== Ras-related protein Rab-6A (RAB6A), Gallus gallus ==

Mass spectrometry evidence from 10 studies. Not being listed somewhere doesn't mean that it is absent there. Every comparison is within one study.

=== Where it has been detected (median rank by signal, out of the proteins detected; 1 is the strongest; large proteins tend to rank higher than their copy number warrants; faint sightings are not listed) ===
  brain [#240 of 6300 (1 study)]
  embryonic fibroblasts [#290 of 2300 (1 study)]
  DF-1 cells (Gallus gallus with Infectious bursal disease virus) [#360 of 2900 (1 study)]
  DF-1 cells [#440 of 2800 (1 study)]
  midbrain [#690 of 5800 (1 study)]
  DT40 cells [#840 of 5100 (2 studies, 780 to 900)]
  skeletal muscle [#420 of 1000 (1 study)]
  liver [#860 of 3300 (2 studies, 750 to 980)]
  bursa of Fabricius (Gallus gallus with Reticuloendotheliosis virus) [#2900 of 5600 (1 study)]

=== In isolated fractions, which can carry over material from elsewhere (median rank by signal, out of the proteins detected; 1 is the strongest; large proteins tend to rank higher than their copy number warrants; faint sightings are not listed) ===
  pectoralis major muscle, sarcoplasmic reticulum [#260 of 1700 (1 study)]